Chaetomium thermophilum Small EDRK-rich factor-like N-terminal domain-containing protein (CTHT_0008440)

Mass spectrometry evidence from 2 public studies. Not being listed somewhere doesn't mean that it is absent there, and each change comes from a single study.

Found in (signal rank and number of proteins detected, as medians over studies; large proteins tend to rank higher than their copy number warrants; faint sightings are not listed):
cultured cells — rank 2800 of 5000 (1 study)

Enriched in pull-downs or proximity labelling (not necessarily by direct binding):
SND3-TwinStrep/CCDC47-FLAG pull-down vs wild-type control pull-down — anti-FLAG pull-downs from Chaetomium thermophilum membranes — quantified only in SND3/CCDC47 IP (n=4)
SND3-TwinStrep/CCDC47-FLAG pull-down vs wild-type control pull-down, both in the ribosome-pellet fraction — ribosome-pellet fraction of anti-FLAG pull-downs from Chaetomium thermophilum membranes — quantified only in SND3/CCDC47 pellet (n=4)